## Negative-mode metabolite profile of sting-nematode-infested roots of African bermudagrass line AB03

Clonal plants of the susceptible African bermudagrass (Cynodon transvaalensis) line AB03 were inoculated with the sting nematode Belonolaimus longicaudatus, an ectoparasite that feeds on roots from the surrounding soil, and grown in sand in a greenhouse for about three months. Rinsed, freeze-dried roots were profiled by untargeted reversed-phase LC-MS in negative ion mode.

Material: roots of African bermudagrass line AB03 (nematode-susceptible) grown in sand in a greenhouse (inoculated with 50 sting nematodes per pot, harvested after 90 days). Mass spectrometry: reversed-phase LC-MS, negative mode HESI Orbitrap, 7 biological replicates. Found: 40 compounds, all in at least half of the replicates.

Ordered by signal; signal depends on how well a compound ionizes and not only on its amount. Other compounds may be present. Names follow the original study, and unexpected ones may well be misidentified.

1. Citric acid
2. Malic acid
3. Disaccharide
4. Benzoic acid
5. Hexose
6. Succinic acid
7. 6-Phosphogluconic acid
8. Gluconic acid or Gulonolactone
9. Aspartic acid
10. Inosine
11. 2,4-Dihydroxyacetophenone
12. Glucuronic acid or Glucuronolactone or Galacturonic acid
13. Pyroglutamic acid or 4-Oxoproline
14. Glyceraldehyde
15. Uridine
16. Glycolic acid
17. Glyceraldehyde or Lactic acid
18. Glucaric acid
19. Malonic acid
20. Asparagine
21. Glyceric acid
22. Tartaric acid
23. 3-(4-Hydroxyphenyl)lactic acid
24. 2,5-Dihydroxybenzoic acid
25. Guanosine
26. 3,4-Dihydroxyphenylacetic acid
27. Raffinose
28. Pentose
29. Fumaric acid
30. 3-Hydroxyphenylacetic acid
31. Adenine
32. 2-Phosphoglyceric acid
33. ADP
34. Quinic acid
35. Ferulic acid
36. 2-Oxoglutaric acid
37. Protocatechuic acid
38. Cysteic acid
39. 2,3-Dihydroxybenzoic acid
40. Stachyose

The tricarboxylic acid cycle intermediates citric and malic acid dominate, with a disaccharide, probably sucrose, next. Ranks reflect ionization efficiency as well as abundance, and several annotations are unresolved isomer groups.